N-acetylmuramate/N-acetylglucosamine kinase (amgK), Pseudomonas putida [Q88QT3]

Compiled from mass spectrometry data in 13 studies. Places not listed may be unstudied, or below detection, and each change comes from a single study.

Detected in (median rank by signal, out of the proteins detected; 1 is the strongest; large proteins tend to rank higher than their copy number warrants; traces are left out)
cultured cells	no. 820 of 2000 (13 studies, middle half 730 to 960)

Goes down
acetate vs glucose as carbon source [Pseudomonas putida KT2440 wild-type strain cultures]: 5.9× (n=3)
0.5 uM PQQ vs DMSO, start-phase culture [Pseudomonas putida KT2440 cells]: 1.8× (n=4)
50 uM PQQ vs DMSO, start-phase culture [Pseudomonas putida KT2440 cells]: 1.6× (n=4)
acetate-evolved clone vs parental strain, both grown in 100 mM acetate [genome-reduced Pseudomonas putida KT2440 SEM1.4 cells grown on acetate minimal medium]: 3.4× (n=4)
gacA E197K and fabB L77P double mutant vs parental strain, both grown in 100 mM acetate [genome-reduced Pseudomonas putida KT2440 SEM1.4 cells grown on acetate minimal medium]: 2.2× (n=4)